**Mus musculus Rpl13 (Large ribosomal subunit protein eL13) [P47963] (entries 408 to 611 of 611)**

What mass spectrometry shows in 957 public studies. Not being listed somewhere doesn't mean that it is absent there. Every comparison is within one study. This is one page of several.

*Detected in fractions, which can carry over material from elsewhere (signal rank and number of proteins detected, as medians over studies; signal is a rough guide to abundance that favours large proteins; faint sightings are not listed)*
C2C12 cells, nucleus: no. 190 of 5800 (1 study)
tail tendon, high salt/SDS extract: no. 87 of 1100 (1 study)
cytotoxic T cells, extracellular vesicles: no. 100 of 1500 (1 study)
leptotene/zygotene spermatocytes, chromatin: no. 110 of 1700 (1 study)
cancer-associated fibroblasts, culture medium: no. 160 of 3400 (1 study)
J774 macrophages, light membranes: no. 160 of 3100 (1 study)
brain, extracellular vesicles: no. 140 of 2300 (2 studies, 44 to 230)
RAW264.7 cells, extracellular vesicles: no. 87 of 930 (1 study)
cytotoxic T cells, culture medium: no. 93 of 1000 (1 study)
Neuro-2a cells, insoluble fraction: no. 83 of 800 (1 study)
iKras PDAC cells, OOPS organic phase: no. 150 of 2600 (1 study)
hippocampus, cytosol: no. 270 of 7800 (1 study)
heart, decellularized extracellular matrix: no. 160 of 2600 (1 study)
brown adipocytes, mitochondria: no. 180 of 3200 (1 study)
bone marrow, membranes: no. 290 of 8500 (1 study)
skeletal muscle, insoluble fraction: no. 140 of 1800 (1 study)
RAW264.7 osteoclast-like cells, extracellular vesicles: no. 86 of 610 (1 study)
embryonic fibroblasts, membranes: no. 220 of 3700 (1 study)
pachytene/diplotene/diakinesis spermatocytes, chromatin: no. 170 of 2000 (1 study)
brain, pericentric heterochromatin: no. 200 of 2800 (1 study)
C2C12 myotubes, culture medium: no. 130 of 1200 (1 study)
liver, nucleus: no. 200 of 2800 (1 study)
induced regulatory T cells, cell surface: no. 190 of 2400 (1 study)
liver, post-nuclear supernatant: no. 250 of 3800 (1 study)
prostate dorsolateral lobe, extracellular matrix: no. 150 of 1200 (1 study)
brain, nucleus: no. 250 of 3100 (1 study)
pancreas, peptide fraction (molecular weight cut-off filtrate): no. 100 of 510 (1 study)
MH-S cells, extracellular vesicles: no. 300 of 4300 (1 study)
tail tendon, soluble fraction: no. 250 of 2600 (1 study)
liver, mitochondria: no. 230 of 2200 (5 studies, 19 to 400)
liver, membranes: no. 300 of 3500 (1 study)
inferior colliculus, synaptosome-enriched P2 fraction: no. 360 of 4700 (1 study)
SCLC cells, extracellular vesicles: no. 250 of 2300 (1 study)
primary hepatocytes, culture medium: no. 280 of 2900 (1 study)
K7M2 cells, extracellular vesicles: no. 140 of 700 (1 study)
splenic dendritic cells, plasma membrane: no. 200 of 1400 (1 study)
cerebral cortex, synaptosomes: no. 490 of 8100 (1 study)
gonadal white adipocytes, culture medium: no. 450 of 6900 (1 study)
brown adipose tissue, mitochondria: no. 360 of 4300 (1 study)
cerebral cortex, synaptic fraction: no. 230 of 1700 (1 study)
retina, membranes: no. 300 of 2600 (2 studies, 160 to 430)
liver, nuclear extract: no. 480 of 6500 (1 study)
T-cell blasts, T-cell immunological synaptosomes: no. 340 of 3300 (1 study)
embryonic stem cells, nucleus: no. 380 of 4200 (3 studies, 41 to 920)
spinal cord, insoluble fraction: no. 380 of 3800 (1 study)
hippocampus, synaptosomes: no. 450 of 5000 (3 studies, 340 to 1000)
retina photoreceptor segments, photoreceptor segments: no. 360 of 3000 (1 study)
bone marrow neutrophils, neutrophil extracellular traps: no. 450 of 4600 (1 study)
skeletal muscle, soluble fraction: no. 370 of 3100 (1 study)
brain endothelial cells, extracellular vesicles: no. 470 of 4900 (1 study)
liver, cytoplasm: no. 540 of 6600 (1 study)
dental epithelium, nucleus: no. 310 of 2000 (1 study)
intestinal organoids, mitochondria: no. 360 of 2700 (1 study)
MIN6 cells, extracellular vesicles: no. 230 of 1100 (1 study)
epiblast stem cells, chromatin: no. 460 of 4000 (1 study)
liver, pericentric heterochromatin: no. 340 of 2100 (1 study)
forebrain excitatory neurons, nucleus: no. 350 of 2100 (1 study)
hippocampus, soluble fraction: no. 300 of 1500 (1 study)
T-cell blasts, exosomes: no. 440 of 3100 (1 study)
bone marrow neutrophils, neutrophil extracellular traps (Mus musculus with SFTS virus): no. 530 of 4200 (1 study)
4T1 cells, extracellular vesicles: no. 270 of 1100 (1 study)
iKras PDAC cells, RNA-bound proteins (OOPS interface): no. 390 of 2200 (1 study)
pancreas, soluble fraction: no. 540 of 4000 (1 study)
hippocampus, autophagic vesicles: no. 370 of 1800 (1 study)
brain endothelial cells, culture medium: no. 390 of 2000 (1 study)
retina outer nuclear layer, outer nuclear layer: no. 500 of 3200 (1 study)
hippocampus, P2 membrane fraction: no. 510 of 2900 (1 study)
urinary bladder, integral membranes: no. 410 of 1800 (1 study)
embryonic stem cells, nuclear extract: no. 540 of 3200 (2 studies, 460 to 620)
bone marrow c-Kit+ cells, culture medium: no. 310 of 1000 (1 study)
3T3-J2 fibroblasts, culture medium: no. 320 of 1100 (1 study)
B16-F10 cells, extracellular vesicles: no. 380 of 1500 (1 study)
heart, mitochondria: no. 480 of 2400 (2 studies, 280 to 680)
RAW264.7 cells, phagosomes: no. 530 of 2800 (1 study)
cultured cancer cell lines, extracellular vesicles: no. 370 of 1400 (1 study)
heart, membranes: no. 630 of 3800 (2 studies, 370 to 890)
liver, extracellular matrix: no. 550 of 2800 (1 study)
spleen, integral membranes: no. 490 of 2200 (1 study)
hepatocytes, culture medium: no. 390 of 1400 (1 study)
dermal microvascular endothelial cells, extracellular vesicles: no. 620 of 3300 (1 study)
embryonic fibroblasts, cytoplasm: no. 480 of 2000 (1 study)
primary hepatocytes, insoluble fraction: no. 510 of 2200 (1 study)
embryonic fibroblasts, chromatin gradient fraction 2: no. 480 of 1900 (1 study)
heart left ventricle, soluble fraction: no. 830 of 5500 (1 study)
brain, membranes: no. 730 of 4000 (2 studies, 390 to 1100)
lung, insoluble fraction: no. 520 of 2000 (1 study)
primary myoblasts, cytoplasm: no. 750 of 3800 (1 study)
early differentiated embryonic stem cells, chromatin: no. 810 of 4200 (1 study)
astrocytes, culture medium: no. 780 of 3400 (1 study)
9091 pancreatic cancer cells, culture medium: no. 700 of 2700 (1 study)
kidney, nuclear extract: no. 1200 of 7200 (1 study)
cortical cultures, culture medium: no. 700 of 2500 (1 study)
lung, nuclear extract: no. 1300 of 7400 (1 study)
cortical cultures, culture medium (Mus musculus with Human alphaherpesvirus 1): no. 760 of 2600 (1 study)
8661 pancreatic cancer cells, culture medium: no. 770 of 2600 (1 study)
striatum, synaptosomes: no. 1600 of 7800 (1 study)
gastrocnemius muscle, soluble fraction: no. 1200 of 4300 (1 study)
cerebral cortex, synaptoneurosomes: no. 2500 of 8600 (1 study)

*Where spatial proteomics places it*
ribosome: kidney, liver, tibialis anterior muscle

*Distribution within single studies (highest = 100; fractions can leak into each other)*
blastocyst 100, morula 34, 1-cell embryo 6, germinal vesicle oocytes 6, down to 8-cell embryo 3
spleen 100, liver 77, telencephalon 47, cerebellum 46, down to heart 30
liver 100, kidney 56, brain 20
thymus 100, spleen 90, lung 31, kidney 12
blastocyst 100, morula 55, 8-cell embryo 35, MII oocytes 27, down to late 2-cell embryo 19
liver 100, kidney 54, brain 34
bone marrow 100, spleen 95, stomach 63, liver 56, down to subcutaneous white adipose tissue 24
paw skin 100, dorsal root ganglion 55, sciatic nerve 24, dorsal spinal cord 22
fractions of neural stem cells: cytosol 100, whole 57, nucleus 20
fractions of 4T1 cells: 2800 g pellet 100, small extracellular vesicles 84, large extracellular vesicles 40, blebbisomes 5, down to motile vesicles 1

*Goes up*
mouse oocytes and preimplantation embryos; 8-cell embryo vs 4-cell embryo: 1.8x (n=3)
aorta segments of adult male Apoe-/- mice; angiotensin II infusion vs saline: 1.6x (n=48)
aorta segments of adult male Ldlr-/- mice; angiotensin II infusion vs saline: 1.7x (n=48)
primary B cells from mouse lymph nodes, activated in culture; LPS + IL-4 stimulation vs naive: 2.6x (n=3)
primary B cells from mouse lymph nodes; activated vs naive: 3.2x (n=3)
CD19+ B cells sorted from lymph nodes of adult C57BL/6 mice; LPS and IL-4 (24 h) vs naive: 2.9x (n=3)
B cells purified from lymph nodes of adult C57BL/6 mice; anti-CD40 + IL-4 (40 h) vs naive: 1.9x (n=3)
B cells purified from lymph nodes of adult C57BL/6 mice; anti-IgM (40 h) vs naive: 2.9x (n=3)
B cells purified from lymph nodes of adult C57BL/6 mice; anti-IgM + anti-CD40 (40 h) vs naive: 3x (n=3)
B cells purified from lymph nodes of adult C57BL/6 mice; anti-IgM + anti-CD40 + IL-4 (40 h) vs naive: 2.8x (n=3)
B cells purified from lymph nodes of adult C57BL/6 mice; anti-IgM + IL-4 (40 h) vs naive: 2.9x (n=3)
blastocysts from C57BL/6J female x PWK/PhJ male mice, cultured in vitro from 8-cell embryos vs full-grown oocytes of C57BL/6J female mice; blastocyst vs full-grown oocyte: 4x (n=2)
brain of adult male C57BL/6 mice; repetitive mild closed head injury with vehicle vs naive uninjured: 1.7x (n=4)
naive CD4 T cells sorted from lymph nodes of mice; 24 h anti-CD3/CD28 activation vs resting, wild type: 2.1x (n=3)
CD8+ T cells from wild-type mice; CD3/CD28 stimulation for 48 h vs not stimulated, Foxk1 knockout: 1.5x (n=4)
cerebellum of adult mice; insulin glargine vs vehicle, in Atm knockout: 1.8x (n=3)
cochleae of male BALB/c mice vs cochleae of adult male BALB/c mice; neonatal vs normal-hearing adult: quantified only in Neonate (n=3)
decellularized extracellular matrix of colon from mice; DSS colitis day 80 vs healthy: 1.8x (n=5)
corpus callosum of mice; lysolecithin lesion at 7 dpi vs no injection: quantified only in 7 dpi (n=4)
ribosome-associated proteins enriched by RAPIDASH from mouse E14 embryonic stem cells vs ribosome-containing sucrose cushion pellet from mouse E14 embryonic stem cells; RAPIDASH eluate vs sucrose cushion pellet: 1.7x (n=3)
epididymal visceral white adipose tissue of mice; 4 weeks high-fat diet then 4 weeks chow vs 8 weeks regular chow: 1.6x (n=5)
medium conditioned for 24 h by gonadal white adipose tissue adipocytes from high-fat-diet-fed mice; medium from Atg7 knockout adipocytes vs medium from wild type adipocytes, both on high-fat diet: 2x (n=4)
heart tissue of mice; heterozygous Chchd10 mutant knock-in vs wild type: 1.4x (n=4)
immortalized mouse macrophages (wild type); LPS (6 h) vs untreated: 1.6x (n=3)
immortalized mouse macrophages with CRISPR MARCKS knockout; LPS (6 h) vs untreated, in MARCKS knockout cells: 1.8x (n=3)
immortalized mouse macrophages with CRISPR MARCKS knockout; LPS (24 h) vs untreated, in MARCKS knockout cells: 1.6x (n=3)
intestinal epithelial cells isolated from the colon of mice; wild-type Citrobacter rodentium infection vs uninfected: 1.3x (n=2)
mitochondria isolated from liver of adult C3H/HeJ mice; DEN-induced tumor vs nontumor tissue of DEN-treated mice: 1.7x (n=9)
liver of BALB/c nude mice; SEKI melanoma xenograft cachexia vs tumour-free controls, females: 1.3x (n=2)
cultured primary mouse mast cells; IgE, IL-4 and IL-33 vs untreated: 1.5x (n=4)
CD11b-positive microglia isolated from cerebrum of mice; APP NL-G-F knock-in vs wild type, 12 months old: 1.6x (n=3)
oocyte-like cells (mini-oocytes) induced in culture from mouse embryonic stem cells vs fully grown oocytes collected from ovaries of mice; 4F mini-oocytes (day 21) vs in vivo fully grown oocytes: 1.5x (n=3)
mouse oocytes and pre-implantation embryos, zona pellucida removed; morula vs 8-cell embryo: 12x (n=2)
mouse oocytes and preimplantation embryos; morula vs 8-cell embryo: 1.5x (n=3)
naive CD4+ T cells purified from spleens of mice; 24 h activation with anti-CD3/CD28 vs resting, young mice: 1.9x (n=3)
mouse NIH/3T3 fibroblasts; cycloheximide vs control: 1.5x (n=4)
sperm from the cauda epididymis of 8-week-old male mice; Tmem232 knockout vs wild type: 2.4x (n=3)
flow-sorted splenic CD4+ T cells from Plasmodium chabaudi-infected mice at day 6 of infection; activated (CD11a-positive) vs control (CD11a-negative) CD4+ T cells, in P2rx7 knockout mice: 1.6x (n=3)

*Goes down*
secreted proteins in concentrated culture supernatant of mouse 9091 pancreatic cancer cells; trametinib plus nintedanib (3 days) vs untreated: 1.6x (n=3)
splenic follicular B cells from mice, sorted and activated in culture with anti-IgM and IL-4 for 24 h; Myc knockout vs control: 1.7x (n=3)
primary B cells from mouse lymph nodes; MYCi361 vs untreated, both activated: 1.5x (n=3)
conditioned medium (secretome) of cultured wild-type mouse bone marrow-derived macrophages; M1 polarisation vs M0, wild-type macrophages: 1.6x (n=4)
brain of C57BL/6J mice; 4 weeks vs 1 week of age: 1.8x (n=9)
crude synaptic vesicle fraction from brains of mice; 3 months vs 1 month old, wild type: 1.8x (n=3)
crude mitochondrial fraction from brown adipose tissue of adult mice; cold (6 °C) for 7 days vs thermoneutrality (30 °C): quantified only in thermoneutral (n=3)
conditioned serum-free medium of differentiated C2C12 myotubes; insulin (10 nM, 6 h) vs untreated: 1.5x (n=5)
cultured mouse cells with mutant ZNG1 vs cultured mouse cells with wild-type ZNG1; ZNG1 mutant vs wild type, both with Beng50: 1.8x (n=4)
chromatin purified by SPACE from 46C mouse embryonic stem cells; 2i + LIF medium vs serum + LIF medium: 1.6x (n=2)
mouse HL-1 cardiomyocyte cells; hypoxia (10% O2) 48 h vs normoxia: 1.8x (n=3)
neutrophils differentiated from mouse Hoxb8 cells for 4 days vs mouse Hoxb8 cell-derived progenitors, before differentiation; day 4 neutrophils vs day 0 progenitors, control cells: 2.5x (n=3)
whole lenses of postnatal day 1 C57BL/6J mice; K6W-Ub transgenic vs wild type, at postnatal day 1: 1.4x (n=3)
liver of mice; high-fat diet vs normal chow diet: 1.7x (n=8)
mouse lung tumor-derived cells expressing Eml4-Alk variant 3; lorlatinib vs DMSO: 1.8x (n=4)
matrix vesicles isolated from extracellular matrix of MC3T3-E1 mouse osteoblast cultures; day 21 vs day 7 of osteogenic differentiation: 5.5x (n=3)
tibialis anterior skeletal muscle of adult mice; p300/CBP double knockout (day 5) vs wild type: 1.4x (n=3)

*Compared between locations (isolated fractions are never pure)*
extracellular vesicles from mouse 4T1 breast cancer cells; MoVes vs small EVs: 69x lower (n=3)
extracellular vesicles from mouse 4T1 breast cancer cells; MoVes vs large EVs: 43x lower (n=3)
Mus musculus brain; MDVs vs parental mitochondria, PINK1 wild-type: 5.4x higher (n=3)
Mus musculus brain; MDVs vs parental mitochondria, PINK1 knockout: 6.5x higher (n=3)
Mus musculus; brain capillary fraction vs whole brain lysate: 1.8x higher (n=4)
Mus musculus; isolated brain endothelial cells vs full brain tissue: 1.7x higher (n=4)
Mus musculus; dorsal spinal cord vs dorsal root ganglia: 2.3x lower (n=6)
laser-capture microdissected regions of mouse small intestine; crypt region (Paneth cell-enriched) vs smooth muscle: 2x higher (n=3)
Mus musculus; kidney vs brain: 2.8x higher (n=2)
Mus musculus; kidney vs brain: 1.6x higher (n=2)
Mus musculus nuclear extract; kidney vs liver, ZT4: 2.6x lower (n=3)
Mus musculus nuclear extract; kidney vs liver, ZT7: 4x lower (n=3)
heart tissue of mice; left atrium vs left ventricle: 1.5x lower (n=3)
Mus musculus; liver vs kidney: 1.6x higher (n=4)
Mus musculus; liver vs brain: 5.1x higher (n=2)
Mus musculus; liver vs brain: 2.9x higher (n=2)
Mus musculus; lung vs kidney: 2.3x higher (n=3)
Mus musculus membranes; lung vs liver: 1.6x lower (n=3)
Mus musculus nuclear extract; lung vs liver, ZT7: 6.4x lower (n=3)
mouse neural stem cells; nucleus vs whole cell input: 2.8x lower (n=4)
mouse neural stem cells; nucleus vs cytosol: 4.8x lower (n=4)
Mus musculus; outer nuclear layer vs photoreceptor segments, in control mice: 1.6x lower (n=6)
heart tissue of mice; right atrium vs right ventricle: 1.6x lower (n=3)

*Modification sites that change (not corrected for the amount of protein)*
S106 phosphorylation (P47963): mouse Ba/F3 pro-B cells expressing JAK2; JAK2 V617F vs wild-type JAK2, both untreated: 2.1x higher (n=4)
S106 phosphorylation (P47963): mouse embryonic fibroblast lysate immobilized on beads, on-bead in vitro kinase assay; wild-type ULK1 vs kinase-dead ULK1: 6.8x lower (n=3)
S106 phosphorylation (P47963): mouse NMuMG mammary epithelial cells stably expressing the indicated construct; Fgfr2 lacking exon 18 overexpression vs GFP: 2x higher (n=4)
S106 phosphorylation (P47963): mouse NMuMG mammary epithelial cells stably expressing the indicated construct; Fgfr2 lacking exon 18 vs full-length Fgfr2: 1.7x higher (n=4)
S139 phosphorylation (P47963): mouse embryonic stem cells (E14TG2a) differentiated towards epiblast-like cells; 72 h of epiblast-like cell induction vs untreated: 11x higher (n=4)
S140 phosphorylation (P47963): mouse 3T3-L1 adipocytes differentiated in culture; dexamethasone vs untreated, both insulin-stimulated: 1.9x lower (n=4)
S140 phosphorylation (P47963): mouse Ba/F3 pro-B cells expressing JAK2; JAK2 V617F vs wild-type JAK2, both untreated: 4.3x lower (n=4)
S140 phosphorylation (P47963): mouse Ba/F3 pro-B cells expressing JAK2; EPO vs untreated, wild-type JAK2: 2.4x lower (n=4)
S140 phosphorylation (P47963): mouse Ba/F3 pro-B cells expressing JAK2 V617F; Ybx1 shRNA knockdown vs non-targeting shRNA: 5.3x lower (n=4)
S52 phosphorylation (P47963): quiescent primary lung fibroblasts from mice, grown to confluence in culture; 32 °C vs 37 °C, both in 350 mOsm/l medium: 1.4x lower (n=2)
S77 phosphorylation (P47963): ULK1/ULK2 double knockout mouse embryonic fibroblasts; HBSS starvation (1 h) vs fed DMEM, in ULK1-re-expressing cells: 2.8x lower (n=5)
S77 phosphorylation (P47963): mouse embryonic stem cells grown in SILAC medium; etoposide (0.5 µM, 4 h) vs untreated: 2.1x lower (n=2)
S77 phosphorylation (P47963): mouse NIH3T3 cell clones stably expressing human Erk1; day 3 vs day 1 after plating, Erk1 R84H: 5.1x higher (n=3)
S77 phosphorylation (P47963): mouse NIH3T3 cell clones stably expressing human Erk1; BVD-523 vs no inhibitor, wild-type Erk1, day 3: 3.2x higher (n=3)
S77 phosphorylation (P47963): mouse NIH3T3 cell clones stably expressing human Erk1; BVD-523 vs no inhibitor, Erk1 R84S, day 3: 4.7x higher (n=3)
T107 phosphorylation (P47963): mouse 3T3-L1 adipocytes differentiated in culture; dexamethasone vs untreated, both unstimulated: 1.7x lower (n=4)
T107 phosphorylation (P47963): mouse embryonic stem cells (E14TG2a) differentiated towards epiblast-like cells; 72 h of epiblast-like cell induction vs untreated: 2.7x higher (n=4)